Bos taurus COX6C, Cytochrome c oxidase subunit 6C

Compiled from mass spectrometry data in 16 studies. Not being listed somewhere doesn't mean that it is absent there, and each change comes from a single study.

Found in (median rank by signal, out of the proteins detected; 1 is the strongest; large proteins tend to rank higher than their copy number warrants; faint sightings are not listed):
• sperm: no. 140 of 2100 (2 studies, 130 to 160)
• myoblasts: no. 370 of 4800 (1 study)
• kidney: no. 610 of 5200 (1 study)
• longissimus thoracis muscle: no. 260 of 600 (1 study)
• cerebral cortex: no. 400 of 1200 (1 study)
• anterior pituitary: no. 1000 of 3800 (1 study)
• rumen epithelium: no. 1000 of 3000 (1 study)
• endometrial epithelial cells: no. 770 of 1700 (1 study)
• MDBK cells (Bos taurus with Caprine alphaherpesvirus 1): no. 1100 of 3100 (1 study)
• MDBK cells: no. 1200 of 3100 (1 study)
• corpus luteum: no. 1000 of 1700 (1 study)
• arcuate nucleus: no. 2600 of 4300 (1 study)
• granulosa cells: no. 2600 of 4100 (1 study)

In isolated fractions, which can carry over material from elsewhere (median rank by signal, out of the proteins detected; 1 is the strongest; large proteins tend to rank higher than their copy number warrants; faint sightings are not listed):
• heart, mitochondria: no. 7 of 3500 (1 study)
• retinal rod outer segment discs, membranes: no. 31 of 380 (1 study)
• rod outer segments, membranes: no. 260 of 2900 (1 study)

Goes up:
• estrous cycle day 8-12 vs day 5-7 — corpus luteum of German Fleckvieh dairy cows — 1.6-fold (n=8)
• pregnancy month 1-2 vs estrous cycle day 8-12 — corpus luteum of German Fleckvieh dairy cows — 1.6-fold (n=8)
• conventional differentiation medium vs undifferentiated myoblasts in myoblast medium — primary bovine myoblast lines derived from skeletal muscle and expanded in culture — 1.5-fold (n=2)

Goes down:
• pregnancy month >7 vs month 1-2 — corpus luteum of German Fleckvieh dairy cows — 2.1-fold (n=8)